## Proteins in the crude membrane fraction of human hCMEC/D3 brain endothelial cells (rows 1–167 of 2348)

hCMEC/D3 is an immortalized human cerebral microvascular endothelial cell line that is widely used to model the blood-brain barrier. A crude membrane fraction holds all pelleted cellular membranes, so it contains endoplasmic reticulum, mitochondria and other organelles as well as the plasma membrane.

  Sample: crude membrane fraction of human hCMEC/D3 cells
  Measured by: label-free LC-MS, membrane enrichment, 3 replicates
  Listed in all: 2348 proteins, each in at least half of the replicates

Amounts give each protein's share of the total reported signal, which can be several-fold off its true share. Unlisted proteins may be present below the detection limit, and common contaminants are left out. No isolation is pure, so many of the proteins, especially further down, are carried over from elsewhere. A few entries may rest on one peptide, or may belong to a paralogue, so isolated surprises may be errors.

{"Rank": 1, "Symbol": "ANXA2", "Protein id": "P07355", "Description": "Annexin A2", "Amount (%)": 3.7, "Known location": "secreted and extracellular space"}
{"Rank": 2, "Symbol": "HSPA5", "Protein id": "P11021", "Description": "Endoplasmic reticulum chaperone BiP", "Amount (%)": 2.8, "Known location": "endoplasmic reticulum and melanosome"}
{"Rank": 3, "Symbol": "LGALS1", "Protein id": "P09382", "Description": "Galectin-1", "Amount (%)": 2.6, "Known location": "secreted and extracellular space"}
{"Rank": 4, "Symbol": "CALR", "Protein id": "P27797", "Description": "Calreticulin", "Amount (%)": 1.6, "Known location": "endoplasmic reticulum and cytoplasm"}
{"Rank": 5, "Symbol": "PDIA3", "Protein id": "P30101", "Description": "Protein disulfide-isomerase A3", "Amount (%)": 1.5, "Known location": "endoplasmic reticulum and melanosome"}
{"Rank": 6, "Symbol": "HSP90B1", "Protein id": "P14625", "Description": "Endoplasmin", "Amount (%)": 1.5, "Known location": "endoplasmic reticulum and sarcoplasmic reticulum lumen"}
{"Rank": 7, "Symbol": "SOD2", "Protein id": "P04179", "Description": "Superoxide dismutase [Mn], mitochondrial", "Amount (%)": 1.5, "Known location": "mitochondrion"}
{"Rank": 8, "Symbol": "AHNAK", "Protein id": "Q09666", "Description": "Neuroblast differentiation-associated protein AHNAK", "Amount (%)": 1.5, "Known location": "nucleus"}
{"Rank": 9, "Symbol": "ATP5F1A", "Protein id": "P25705", "Description": "ATP synthase F(1) complex subunit alpha, mitochondrial", "Amount (%)": 1.2, "Known location": "mitochondrion and cell membrane"}
{"Rank": 10, "Symbol": "MYH9", "Protein id": "P35579", "Description": "Myosin-9", "Amount (%)": 1.2, "Known location": "cytoplasm and cytoskeleton"}
{"Rank": 11, "Symbol": "GAPDH", "Protein id": "P04406", "Description": "Glyceraldehyde-3-phosphate dehydrogenase", "Amount (%)": 1.1, "Known location": "cytoplasm and cytosol"}
{"Rank": 12, "Symbol": "HSPD1", "Protein id": "P10809", "Description": "60 kDa heat shock protein, mitochondrial", "Amount (%)": 1.1, "Known location": "mitochondrion"}
{"Rank": 13, "Symbol": "ATP5F1B", "Protein id": "P06576", "Description": "ATP synthase F(1) complex subunit beta, mitochondrial", "Amount (%)": 1.1, "Known location": "mitochondrion"}
{"Rank": 14, "Symbol": "CANX", "Protein id": "P27824", "Description": "Calnexin", "Amount (%)": 0.93, "Known location": "endoplasmic reticulum and mitochondrion"}
{"Rank": 15, "Symbol": "VIM", "Protein id": "P08670", "Description": "Vimentin", "Amount (%)": 0.91, "Known location": "cytoplasm and cytoskeleton"}
{"Rank": 16, "Symbol": "ANXA5", "Protein id": "P08758", "Description": "Annexin A5", "Amount (%)": 0.88, "Known location": ""}
{"Rank": 17, "Symbol": "ANXA1", "Protein id": "P04083", "Description": "Annexin A1", "Amount (%)": 0.78, "Known location": "nucleus and cytoplasm"}
{"Rank": 18, "Symbol": "RTN4", "Protein id": "Q9NQC3", "Description": "Reticulon-4", "Amount (%)": 0.76, "Known location": "endoplasmic reticulum and cell membrane"}
{"Rank": 19, "Symbol": "HSPA9", "Protein id": "P38646", "Description": "Stress-70 protein, mitochondrial", "Amount (%)": 0.69, "Known location": "mitochondrion and nucleus"}
{"Rank": 20, "Symbol": "PSAP", "Protein id": "P07602", "Description": "Prosaposin", "Amount (%)": 0.69, "Known location": "lysosome and secreted"}
{"Rank": 21, "Symbol": "RPN1", "Protein id": "P04843", "Description": "Dolichyl-diphosphooligosaccharide--protein glycosyltransferase subunit 1", "Amount (%)": 0.69, "Known location": "endoplasmic reticulum and melanosome"}
{"Rank": 22, "Symbol": "CLTC", "Protein id": "Q00610", "Description": "Clathrin heavy chain 1", "Amount (%)": 0.67, "Known location": "cytoplasmic vesicle membrane and membrane"}
{"Rank": 23, "Symbol": "ITGB1", "Protein id": "P05556", "Description": "Integrin beta-1", "Amount (%)": 0.61, "Known location": "cell membrane and cell projection"}
{"Rank": 24, "Symbol": "EEF1A1", "Protein id": "P68104", "Description": "Elongation factor 1-alpha 1", "Amount (%)": 0.61, "Known location": "cytoplasm and nucleus"}
{"Rank": 25, "Symbol": "PDIA6", "Protein id": "Q15084", "Description": "Protein disulfide-isomerase A6", "Amount (%)": 0.6, "Known location": "endoplasmic reticulum and cell membrane"}
{"Rank": 26, "Symbol": "PPIB", "Protein id": "P23284", "Description": "Peptidyl-prolyl cis-trans isomerase B", "Amount (%)": 0.59, "Known location": "virion and endoplasmic reticulum"}
{"Rank": 27, "Symbol": "MDH2", "Protein id": "P40926", "Description": "Malate dehydrogenase, mitochondrial", "Amount (%)": 0.59, "Known location": "mitochondrion"}
{"Rank": 28, "Symbol": "ANPEP", "Protein id": "P15144", "Description": "Aminopeptidase N", "Amount (%)": 0.58, "Known location": "cell membrane"}
{"Rank": 29, "Symbol": "P4HB", "Protein id": "P07237", "Description": "Protein disulfide-isomerase", "Amount (%)": 0.57, "Known location": "endoplasmic reticulum and melanosome"}
{"Rank": 30, "Symbol": "MYOF", "Protein id": "Q9NZM1", "Description": "Myoferlin", "Amount (%)": 0.57, "Known location": "cell membrane and nucleus"}
{"Rank": 31, "Symbol": "RAB7A", "Protein id": "P51149", "Description": "Ras-related protein Rab-7a", "Amount (%)": 0.57, "Known location": "cytoplasmic vesicle and phagosome membrane"}
{"Rank": 32, "Symbol": "VDAC2", "Protein id": "P45880", "Description": "Non-selective voltage-gated ion channel VDAC2", "Amount (%)": 0.57, "Known location": "mitochondrion and membrane"}
{"Rank": 33, "Symbol": "VDAC1", "Protein id": "P21796", "Description": "Non-selective voltage-gated ion channel VDAC1", "Amount (%)": 0.56, "Known location": "mitochondrion and cell membrane"}
{"Rank": 34, "Symbol": "IGF2R", "Protein id": "P11717", "Description": "Cation-independent mannose-6-phosphate receptor", "Amount (%)": 0.5, "Known location": "Golgi and endosome membrane"}
{"Rank": 35, "Symbol": "LAMP1", "Protein id": "P11279", "Description": "Lysosome-associated membrane glycoprotein 1", "Amount (%)": 0.48, "Known location": "lysosome and endosome membrane"}
{"Rank": 36, "Symbol": "GANAB", "Protein id": "Q14697", "Description": "Neutral alpha-glucosidase AB", "Amount (%)": 0.47, "Known location": "endoplasmic reticulum and Golgi"}
{"Rank": 37, "Symbol": "PKM", "Protein id": "P14618", "Description": "Pyruvate kinase PKM", "Amount (%)": 0.43, "Known location": "cytoplasm and nucleus"}
{"Rank": 38, "Symbol": "CTSD", "Protein id": "P07339", "Description": "Cathepsin D", "Amount (%)": 0.42, "Known location": "lysosome and melanosome"}
{"Rank": 39, "Symbol": "MYO1C", "Protein id": "O00159", "Description": "Unconventional myosin-Ic", "Amount (%)": 0.42, "Known location": "cytoplasm and nucleus"}
{"Rank": 40, "Symbol": "TFRC", "Protein id": "P02786", "Description": "Transferrin receptor protein 1", "Amount (%)": 0.41, "Known location": "cell membrane and melanosome"}
{"Rank": 41, "Symbol": "CKAP4", "Protein id": "Q07065", "Description": "Cytoskeleton-associated protein 4", "Amount (%)": 0.41, "Known location": "endoplasmic reticulum and cell membrane"}
{"Rank": 42, "Symbol": "ICAM1", "Protein id": "P05362", "Description": "Intercellular adhesion molecule 1", "Amount (%)": 0.41, "Known location": "membrane"}
{"Rank": 43, "Symbol": "LRRC59", "Protein id": "Q96AG4", "Description": "Leucine-rich repeat-containing protein 59", "Amount (%)": 0.4, "Known location": "microsome membrane and endoplasmic reticulum"}
{"Rank": 44, "Symbol": "B2M", "Protein id": "P61769", "Description": "Beta-2-microglobulin", "Amount (%)": 0.39, "Known location": "secreted and cell surface"}
{"Rank": 45, "Symbol": "MME", "Protein id": "P08473", "Description": "Neprilysin", "Amount (%)": 0.39, "Known location": "cell membrane"}
{"Rank": 46, "Symbol": "HLA-A", "Protein id": "P04439", "Description": "HLA class I histocompatibility antigen, A alpha chain", "Amount (%)": 0.37, "Known location": "cell membrane and endoplasmic reticulum"}
{"Rank": 47, "Symbol": "PDIA4", "Protein id": "P13667", "Description": "Protein disulfide-isomerase A4", "Amount (%)": 0.36, "Known location": "endoplasmic reticulum and melanosome"}
{"Rank": 48, "Symbol": "PHB2", "Protein id": "Q99623", "Description": "Prohibitin-2", "Amount (%)": 0.36, "Known location": "mitochondrion and cytoplasm"}
{"Rank": 49, "Symbol": "HSPE1", "Protein id": "P61604", "Description": "10 kDa heat shock protein, mitochondrial", "Amount (%)": 0.35, "Known location": "mitochondrion"}
{"Rank": 50, "Symbol": "CALM3", "Protein id": "P0DP25", "Description": "Calmodulin-3", "Amount (%)": 0.34, "Known location": "cytoplasm and cytoskeleton"}
{"Rank": 51, "Symbol": "FLNA", "Protein id": "P21333", "Description": "Filamin-A", "Amount (%)": 0.34, "Known location": "cytoplasm and cell cortex"}
{"Rank": 52, "Symbol": "PHB1", "Protein id": "P35232", "Description": "Prohibitin 1", "Amount (%)": 0.34, "Known location": "mitochondrion and nucleus"}
{"Rank": 53, "Symbol": "ANXA6", "Protein id": "P08133", "Description": "Annexin A6", "Amount (%)": 0.33, "Known location": "cytoplasm and melanosome"}
{"Rank": 54, "Symbol": "ATP1A1", "Protein id": "P05023", "Description": "Sodium/potassium-transporting ATPase subunit alpha-1", "Amount (%)": 0.33, "Known location": "cell membrane and basolateral cell membrane"}
{"Rank": 55, "Symbol": "HSPA8", "Protein id": "P11142", "Description": "Heat shock cognate 71 kDa protein", "Amount (%)": 0.32, "Known location": "cytoplasm and melanosome"}
{"Rank": 56, "Symbol": "NCL", "Protein id": "P19338", "Description": "Nucleolin", "Amount (%)": 0.31, "Known location": "nucleus and nucleolus"}
{"Rank": 57, "Symbol": "RPN2", "Protein id": "P04844", "Description": "Dolichyl-diphosphooligosaccharide--protein glycosyltransferase subunit 2", "Amount (%)": 0.31, "Known location": "endoplasmic reticulum"}
{"Rank": 58, "Symbol": "HADHA", "Protein id": "P40939", "Description": "Trifunctional enzyme subunit alpha, mitochondrial", "Amount (%)": 0.3, "Known location": "mitochondrion"}
{"Rank": 59, "Symbol": "PRDX3", "Protein id": "P30048", "Description": "Thioredoxin-dependent peroxide reductase, mitochondrial", "Amount (%)": 0.3, "Known location": "mitochondrion and cytoplasm"}
{"Rank": 60, "Symbol": "SLC25A3", "Protein id": "Q00325", "Description": "Solute carrier family 25 member 3", "Amount (%)": 0.3, "Known location": "mitochondrion"}
{"Rank": 61, "Symbol": "HK1", "Protein id": "P19367", "Description": "Hexokinase-1", "Amount (%)": 0.29, "Known location": "mitochondrion and cytoplasm"}
{"Rank": 62, "Symbol": "SPTAN1", "Protein id": "Q13813", "Description": "Spectrin alpha chain, non-erythrocytic 1", "Amount (%)": 0.29, "Known location": "cytoplasm and cytoskeleton"}
{"Rank": 63, "Symbol": "TUFM", "Protein id": "P49411", "Description": "Elongation factor Tu, mitochondrial", "Amount (%)": 0.29, "Known location": "mitochondrion"}
{"Rank": 64, "Symbol": "PRKDC", "Protein id": "P78527", "Description": "DNA-dependent protein kinase catalytic subunit", "Amount (%)": 0.28, "Known location": "nucleus and nucleolus"}
{"Rank": 65, "Symbol": "EEF2", "Protein id": "P13639", "Description": "Elongation factor 2", "Amount (%)": 0.27, "Known location": "cytoplasm and nucleus"}
{"Rank": 66, "Symbol": "CYB5R3", "Protein id": "P00387", "Description": "NADH-cytochrome b5 reductase 3", "Amount (%)": 0.27, "Known location": "endoplasmic reticulum and mitochondrion"}
{"Rank": 67, "Symbol": "ALDOA", "Protein id": "P04075", "Description": "Fructose-bisphosphate aldolase A", "Amount (%)": 0.27, "Known location": "cytoplasm and myofibril"}
{"Rank": 68, "Symbol": "ENO1", "Protein id": "P06733", "Description": "Alpha-enolase", "Amount (%)": 0.27, "Known location": "cytoplasm and cell membrane"}
{"Rank": 69, "Symbol": "CALU", "Protein id": "O43852", "Description": "Calumenin", "Amount (%)": 0.26, "Known location": "endoplasmic reticulum and Golgi"}
{"Rank": 70, "Symbol": "S100A10", "Protein id": "P60903", "Description": "Protein S100-A10", "Amount (%)": 0.26, "Known location": ""}
{"Rank": 71, "Symbol": "VCP", "Protein id": "P55072", "Description": "Transitional endoplasmic reticulum ATPase", "Amount (%)": 0.26, "Known location": "cytoplasm and cytosol"}
{"Rank": 72, "Symbol": "CSPG4", "Protein id": "Q6UVK1", "Description": "Chondroitin sulfate proteoglycan 4", "Amount (%)": 0.26, "Known location": "cell membrane and apical cell membrane"}
{"Rank": 73, "Symbol": "IQGAP1", "Protein id": "P46940", "Description": "Ras GTPase-activating-like protein IQGAP1", "Amount (%)": 0.25, "Known location": "cell membrane and nucleus"}
{"Rank": 74, "Symbol": "PPIA", "Protein id": "P62937", "Description": "Peptidyl-prolyl cis-trans isomerase A", "Amount (%)": 0.24, "Known location": "cytoplasm and secreted"}
{"Rank": 75, "Symbol": "GLUD1", "Protein id": "P00367", "Description": "Glutamate dehydrogenase 1, mitochondrial", "Amount (%)": 0.24, "Known location": "mitochondrion and endoplasmic reticulum"}
{"Rank": 76, "Symbol": "LRPPRC", "Protein id": "P42704", "Description": "Leucine-rich PPR motif-containing protein, mitochondrial", "Amount (%)": 0.24, "Known location": "mitochondrion and nucleus"}
{"Rank": 77, "Symbol": "GOT2", "Protein id": "P00505", "Description": "Aspartate aminotransferase, mitochondrial", "Amount (%)": 0.23, "Known location": "mitochondrion and cell membrane"}
{"Rank": 78, "Symbol": "RPS27A", "Protein id": "P62979", "Description": "Ubiquitin-ribosomal protein eS31 fusion protein", "Amount (%)": 0.23, "Known location": "cytoplasm and nucleus"}
{"Rank": 79, "Symbol": "FLNB", "Protein id": "O75369", "Description": "Filamin-B", "Amount (%)": 0.23, "Known location": "cytoplasm and cell cortex"}
{"Rank": 80, "Symbol": "DDOST", "Protein id": "P39656", "Description": "Dolichyl-diphosphooligosaccharide--protein glycosyltransferase 48 kDa subunit", "Amount (%)": 0.22, "Known location": "endoplasmic reticulum"}
{"Rank": 81, "Symbol": "ATP2A2", "Protein id": "P16615", "Description": "Sarcoplasmic/endoplasmic reticulum calcium ATPase 2", "Amount (%)": 0.22, "Known location": "endoplasmic reticulum and sarcoplasmic reticulum membrane"}
{"Rank": 82, "Symbol": "SHMT2", "Protein id": "P34897", "Description": "Serine hydroxymethyltransferase, mitochondrial", "Amount (%)": 0.22, "Known location": "mitochondrion and cytoplasm"}
{"Rank": 83, "Symbol": "HADHB", "Protein id": "P55084", "Description": "Trifunctional enzyme subunit beta, mitochondrial", "Amount (%)": 0.21, "Known location": "mitochondrion and endoplasmic reticulum"}
{"Rank": 84, "Symbol": "SLC25A5", "Protein id": "P05141", "Description": "ADP/ATP translocase 2", "Amount (%)": 0.21, "Known location": "mitochondrion and membrane"}
{"Rank": 85, "Symbol": "VAT1", "Protein id": "Q99536", "Description": "Synaptic vesicle membrane protein VAT-1 homolog", "Amount (%)": 0.21, "Known location": "cytoplasm and mitochondrion"}
{"Rank": 86, "Symbol": "BASP1", "Protein id": "P80723", "Description": "Brain acid soluble protein 1", "Amount (%)": 0.21, "Known location": "cell membrane and cell projection"}
{"Rank": 87, "Symbol": "SND1", "Protein id": "Q7KZF4", "Description": "Staphylococcal nuclease domain-containing protein 1", "Amount (%)": 0.21, "Known location": "cytoplasm and nucleus"}
{"Rank": 88, "Symbol": "SPTBN1", "Protein id": "Q01082", "Description": "Spectrin beta chain, non-erythrocytic 1", "Amount (%)": 0.21, "Known location": "cytoplasm and cytoskeleton"}
{"Rank": 89, "Symbol": "SEC22B", "Protein id": "O75396", "Description": "Vesicle-trafficking protein SEC22b", "Amount (%)": 0.2, "Known location": "endoplasmic reticulum and Golgi"}
{"Rank": 90, "Symbol": "HSD17B10", "Protein id": "Q99714", "Description": "3-hydroxyacyl-CoA dehydrogenase type-2", "Amount (%)": 0.2, "Known location": "mitochondrion"}
{"Rank": 91, "Symbol": "HSD17B4", "Protein id": "P51659", "Description": "Peroxisomal multifunctional enzyme type 2", "Amount (%)": 0.2, "Known location": "peroxisome"}
{"Rank": 92, "Symbol": "CS", "Protein id": "O75390", "Description": "Citrate synthase, mitochondrial", "Amount (%)": 0.19, "Known location": "mitochondrion"}
{"Rank": 93, "Symbol": "ESYT1", "Protein id": "Q9BSJ8", "Description": "Extended synaptotagmin-1", "Amount (%)": 0.19, "Known location": "endoplasmic reticulum and cell membrane"}
{"Rank": 94, "Symbol": "ITGA3", "Protein id": "P26006", "Description": "Integrin alpha-3", "Amount (%)": 0.19, "Known location": "cell membrane and cell projection"}
{"Rank": 95, "Symbol": "IMMT", "Protein id": "Q16891", "Description": "MICOS complex subunit MIC60", "Amount (%)": 0.19, "Known location": "mitochondrion"}
{"Rank": 96, "Symbol": "PRKCSH", "Protein id": "P14314", "Description": "Glucosidase 2 subunit beta", "Amount (%)": 0.19, "Known location": "endoplasmic reticulum"}
{"Rank": 97, "Symbol": "MCAM", "Protein id": "P43121", "Description": "Cell surface glycoprotein MUC18", "Amount (%)": 0.19, "Known location": "membrane"}
{"Rank": 98, "Symbol": "ITGA5", "Protein id": "P08648", "Description": "Integrin alpha-5", "Amount (%)": 0.19, "Known location": "cell membrane and cell junction"}
{"Rank": 99, "Symbol": "PLEC", "Protein id": "Q15149", "Description": "Plectin", "Amount (%)": 0.19, "Known location": "cytoplasm and cytoskeleton"}
{"Rank": 100, "Symbol": "SERPINH1", "Protein id": "P50454", "Description": "Serpin H1", "Amount (%)": 0.18, "Known location": "endoplasmic reticulum"}
{"Rank": 101, "Symbol": "SDCBP", "Protein id": "O00560", "Description": "Syntenin-1", "Amount (%)": 0.18, "Known location": "cell junction and focal adhesion"}
{"Rank": 102, "Symbol": "HYOU1", "Protein id": "Q9Y4L1", "Description": "Hypoxia up-regulated protein 1", "Amount (%)": 0.18, "Known location": "endoplasmic reticulum"}
{"Rank": 103, "Symbol": "SCARB2", "Protein id": "Q14108", "Description": "Lysosome membrane protein 2", "Amount (%)": 0.18, "Known location": "lysosome"}
{"Rank": 104, "Symbol": "TPI1", "Protein id": "P60174", "Description": "Triosephosphate isomerase", "Amount (%)": 0.18, "Known location": "cytoplasm"}
{"Rank": 105, "Symbol": "BSG", "Protein id": "P35613", "Description": "Basigin", "Amount (%)": 0.18, "Known location": "melanosome and cell membrane"}
{"Rank": 106, "Symbol": "RPLP2", "Protein id": "P05387", "Description": "Large ribosomal subunit protein P2", "Amount (%)": 0.18, "Known location": ""}
{"Rank": 107, "Symbol": "STOM", "Protein id": "P27105", "Description": "Stomatin", "Amount (%)": 0.18, "Known location": "cell membrane and cytoplasm"}
{"Rank": 108, "Symbol": "ERAP1", "Protein id": "Q9NZ08", "Description": "Endoplasmic reticulum aminopeptidase 1", "Amount (%)": 0.18, "Known location": "endoplasmic reticulum"}
{"Rank": 109, "Symbol": "H1-2", "Protein id": "P16403", "Description": "Histone H1.2", "Amount (%)": 0.17, "Known location": "nucleus and chromosome"}
{"Rank": 110, "Symbol": "GNAI2", "Protein id": "P04899", "Description": "Guanine nucleotide-binding protein G(i) subunit alpha-2", "Amount (%)": 0.17, "Known location": "cytoplasm and cytoskeleton"}
{"Rank": 111, "Symbol": "RPLP0", "Protein id": "P05388", "Description": "Large ribosomal subunit protein uL10", "Amount (%)": 0.17, "Known location": "nucleus and cytoplasm"}
{"Rank": 112, "Symbol": "TUBB", "Protein id": "P07437", "Description": "Tubulin beta chain", "Amount (%)": 0.17, "Known location": "cytoplasm and cytoskeleton"}
{"Rank": 113, "Symbol": "LDHA", "Protein id": "P00338", "Description": "L-lactate dehydrogenase A chain", "Amount (%)": 0.17, "Known location": "cytoplasm"}
{"Rank": 114, "Symbol": "RPL4", "Protein id": "P36578", "Description": "Large ribosomal subunit protein uL4", "Amount (%)": 0.17, "Known location": "cytoplasm"}
{"Rank": 115, "Symbol": "CTNNA1", "Protein id": "P35221", "Description": "Catenin alpha-1", "Amount (%)": 0.17, "Known location": "cytoplasm and cytoskeleton"}
{"Rank": 116, "Symbol": "SLC3A2", "Protein id": "P08195", "Description": "Amino acid transporter heavy chain SLC3A2", "Amount (%)": 0.17, "Known location": "apical cell membrane and cell membrane"}
{"Rank": 117, "Symbol": "MYO1B", "Protein id": "O43795", "Description": "Unconventional myosin-Ib", "Amount (%)": 0.17, "Known location": ""}
{"Rank": 118, "Symbol": "AP2A1", "Protein id": "O95782", "Description": "AP-2 complex subunit alpha-1", "Amount (%)": 0.16, "Known location": "cell membrane and membrane"}
{"Rank": 119, "Symbol": "CTSB", "Protein id": "P07858", "Description": "Cathepsin B", "Amount (%)": 0.16, "Known location": "lysosome and melanosome"}
{"Rank": 120, "Symbol": "CAV1", "Protein id": "Q03135", "Description": "Caveolin-1", "Amount (%)": 0.16, "Known location": "Golgi and cell membrane"}
{"Rank": 121, "Symbol": "CFL1", "Protein id": "P23528", "Description": "Cofilin-1", "Amount (%)": 0.16, "Known location": "nucleus and cytoplasm"}
{"Rank": 122, "Symbol": "RCN1", "Protein id": "Q15293", "Description": "Reticulocalbin-1", "Amount (%)": 0.16, "Known location": "endoplasmic reticulum"}
{"Rank": 123, "Symbol": "ACTN4", "Protein id": "O43707", "Description": "Alpha-actinin-4", "Amount (%)": 0.16, "Known location": "nucleus and cytoplasm"}
{"Rank": 124, "Symbol": "NPM1", "Protein id": "P06748", "Description": "Nucleophosmin", "Amount (%)": 0.16, "Known location": "nucleus and nucleolus"}
{"Rank": 125, "Symbol": "RPL7", "Protein id": "P18124", "Description": "Large ribosomal subunit protein uL30", "Amount (%)": 0.16, "Known location": "cytoplasm"}
{"Rank": 126, "Symbol": "MSN", "Protein id": "P26038", "Description": "Moesin", "Amount (%)": 0.16, "Known location": "cell membrane and cytoplasm"}
{"Rank": 127, "Symbol": "TPP1", "Protein id": "O14773", "Description": "Tripeptidyl-peptidase 1", "Amount (%)": 0.16, "Known location": "lysosome and melanosome"}
{"Rank": 128, "Symbol": "TLN1", "Protein id": "Q9Y490", "Description": "Talin-1", "Amount (%)": 0.16, "Known location": "cell projection and ruffle membrane"}
{"Rank": 129, "Symbol": "MOGS", "Protein id": "Q13724", "Description": "Mannosyl-oligosaccharide glucosidase", "Amount (%)": 0.15, "Known location": "endoplasmic reticulum"}
{"Rank": 130, "Symbol": "SLC25A24", "Protein id": "Q6NUK1", "Description": "Mitochondrial adenyl nucleotide antiporter SLC25A24", "Amount (%)": 0.15, "Known location": "mitochondrion"}
{"Rank": 131, "Symbol": "C1QBP", "Protein id": "Q07021", "Description": "Complement component 1 Q subcomponent-binding protein, mitochondrial", "Amount (%)": 0.15, "Known location": "mitochondrion and nucleus"}
{"Rank": 132, "Symbol": "PFN1", "Protein id": "P07737", "Description": "Profilin-1", "Amount (%)": 0.15, "Known location": "cytoplasm and cytoskeleton"}
{"Rank": 133, "Symbol": "SQOR", "Protein id": "Q9Y6N5", "Description": "Sulfide:quinone oxidoreductase, mitochondrial", "Amount (%)": 0.15, "Known location": "mitochondrion"}
{"Rank": 134, "Symbol": "ATP5F1C", "Protein id": "P36542", "Description": "ATP synthase F(1) complex subunit gamma, mitochondrial", "Amount (%)": 0.15, "Known location": "mitochondrion"}
{"Rank": 135, "Symbol": "ACO2", "Protein id": "Q99798", "Description": "Aconitate hydratase, mitochondrial", "Amount (%)": 0.15, "Known location": "mitochondrion"}
{"Rank": 136, "Symbol": "MARCKS", "Protein id": "P29966", "Description": "Myristoylated alanine-rich C-kinase substrate", "Amount (%)": 0.15, "Known location": "cell membrane and cytoplasm"}
{"Rank": 137, "Symbol": "HLA-B", "Protein id": "P01889", "Description": "HLA class I histocompatibility antigen, B alpha chain", "Amount (%)": 0.14, "Known location": "cell membrane and endoplasmic reticulum"}
{"Rank": 138, "Symbol": "NSF", "Protein id": "P46459", "Description": "Vesicle-fusing ATPase", "Amount (%)": 0.14, "Known location": "cytoplasm"}
{"Rank": 139, "Symbol": "RPL6", "Protein id": "Q02878", "Description": "Large ribosomal subunit protein eL6", "Amount (%)": 0.14, "Known location": "cytoplasm and cytosol"}
{"Rank": 140, "Symbol": "CD9", "Protein id": "P21926", "Description": "CD9 antigen", "Amount (%)": 0.14, "Known location": "cell membrane and membrane"}
{"Rank": 141, "Symbol": "LMAN1", "Protein id": "P49257", "Description": "Protein ERGIC-53", "Amount (%)": 0.14, "Known location": "endoplasmic reticulum and Golgi"}
{"Rank": 142, "Symbol": "MYL6", "Protein id": "P60660", "Description": "Myosin light polypeptide 6", "Amount (%)": 0.14, "Known location": ""}
{"Rank": 143, "Symbol": "VDAC3", "Protein id": "Q9Y277", "Description": "Non-selective voltage-gated ion channel VDAC3", "Amount (%)": 0.14, "Known location": "mitochondrion and membrane"}
{"Rank": 144, "Symbol": "COX5A", "Protein id": "P20674", "Description": "Cytochrome c oxidase subunit 5A, mitochondrial", "Amount (%)": 0.14, "Known location": "mitochondrion"}
{"Rank": 145, "Symbol": "ACTB", "Protein id": "P60709", "Description": "Actin, cytoplasmic 1", "Amount (%)": 0.14, "Known location": "cytoplasm and cytoskeleton"}
{"Rank": 146, "Symbol": "ALCAM", "Protein id": "Q13740", "Description": "CD166 antigen", "Amount (%)": 0.14, "Known location": "cell membrane and cell projection"}
{"Rank": 147, "Symbol": "HEXB", "Protein id": "P07686", "Description": "Beta-hexosaminidase subunit beta", "Amount (%)": 0.14, "Known location": "lysosome and cytoplasmic vesicle"}
{"Rank": 148, "Symbol": "CTNND1", "Protein id": "O60716", "Description": "Catenin delta-1", "Amount (%)": 0.14, "Known location": "cell junction and adherens junction"}
{"Rank": 149, "Symbol": "MVP", "Protein id": "Q14764", "Description": "Major vault protein", "Amount (%)": 0.13, "Known location": "cytoplasm and nucleus"}
{"Rank": 150, "Symbol": "ATL3", "Protein id": "Q6DD88", "Description": "Atlastin-3", "Amount (%)": 0.13, "Known location": "endoplasmic reticulum"}
{"Rank": 151, "Symbol": "SSBP1", "Protein id": "Q04837", "Description": "Single-stranded DNA-binding protein, mitochondrial", "Amount (%)": 0.13, "Known location": "mitochondrion"}
{"Rank": 152, "Symbol": "CAVIN1", "Protein id": "Q6NZI2", "Description": "Caveolae-associated protein 1", "Amount (%)": 0.13, "Known location": "membrane and caveola"}
{"Rank": 153, "Symbol": "ERP29", "Protein id": "P30040", "Description": "Endoplasmic reticulum resident protein 29", "Amount (%)": 0.13, "Known location": "endoplasmic reticulum and melanosome"}
{"Rank": 154, "Symbol": "HSD17B12", "Protein id": "Q53GQ0", "Description": "Very-long-chain 3-oxoacyl-CoA reductase", "Amount (%)": 0.13, "Known location": "endoplasmic reticulum"}
{"Rank": 155, "Symbol": "NT5E", "Protein id": "P21589", "Description": "5'-nucleotidase", "Amount (%)": 0.13, "Known location": "cell membrane"}
{"Rank": 156, "Symbol": "S100A11", "Protein id": "P31949", "Description": "Protein S100-A11", "Amount (%)": 0.13, "Known location": "cytoplasm and nucleus"}
{"Rank": 157, "Symbol": "GBA1", "Protein id": "P04062", "Description": "Lysosomal acid glucosylceramidase", "Amount (%)": 0.13, "Known location": "lysosome"}
{"Rank": 158, "Symbol": "RPL7A", "Protein id": "P62424", "Description": "Large ribosomal subunit protein eL8", "Amount (%)": 0.13, "Known location": "cytoplasm"}
{"Rank": 159, "Symbol": "ATP5PO", "Protein id": "P48047", "Description": "ATP synthase peripheral stalk subunit OSCP, mitochondrial", "Amount (%)": 0.13, "Known location": "mitochondrion"}
{"Rank": 160, "Symbol": "PRDX5", "Protein id": "P30044", "Description": "Peroxiredoxin-5, mitochondrial", "Amount (%)": 0.12, "Known location": "mitochondrion and cytoplasm"}
{"Rank": 161, "Symbol": "RAB2A", "Protein id": "P61019", "Description": "Ras-related protein Rab-2A", "Amount (%)": 0.12, "Known location": "endoplasmic reticulum and melanosome"}
{"Rank": 162, "Symbol": "FLOT2", "Protein id": "Q14254", "Description": "Flotillin-2", "Amount (%)": 0.12, "Known location": "cell membrane and membrane"}
{"Rank": 163, "Symbol": "RPL12", "Protein id": "P30050", "Description": "Large ribosomal subunit protein uL11", "Amount (%)": 0.12, "Known location": "cytoplasm"}
{"Rank": 164, "Symbol": "FLOT1", "Protein id": "O75955", "Description": "Flotillin-1", "Amount (%)": 0.12, "Known location": "cell membrane and endosome"}
{"Rank": 165, "Symbol": "H1-5", "Protein id": "P16401", "Description": "Histone H1.5", "Amount (%)": 0.12, "Known location": "nucleus and chromosome"}
{"Rank": 166, "Symbol": "COX4I1", "Protein id": "P13073", "Description": "Cytochrome c oxidase subunit 4 isoform 1, mitochondrial", "Amount (%)": 0.12, "Known location": "mitochondrion"}
{"Rank": 167, "Symbol": "MTCH2", "Protein id": "Q9Y6C9", "Description": "Mitochondrial carrier homolog 2", "Amount (%)": 0.12, "Known location": "mitochondrion"}

The most abundant proteins include ER chaperones and folding enzymes (HSPA5, CALR, PDIA3, HSP90B1, CANX) and mitochondrial proteins (ATP5F1A, ATP5F1B, HSPD1), as expected for total membranes. Annexins A2, A5 and A1 and surface proteins such as ITGB1, ICAM1 and ANPEP are also prominent.